Rhodotorula toruloides RHTO_04121 (Transcription elongation factor B, polypeptide 1) [M7X846]

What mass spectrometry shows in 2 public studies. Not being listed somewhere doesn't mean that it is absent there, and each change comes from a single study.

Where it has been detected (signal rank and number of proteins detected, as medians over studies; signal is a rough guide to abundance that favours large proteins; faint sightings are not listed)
cultured cells | no. 1900 of 3000 (2 studies, 1900 to 2000)

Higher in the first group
120 h stationary phase vs 48 h exponential phase [Rhodotorula toruloides cells grown on xylose in batch bioreactors]: 1.7x (n=3)
168 h late stationary phase vs 48 h exponential phase [Rhodotorula toruloides cells grown on xylose in batch bioreactors]: 1.8x (n=3)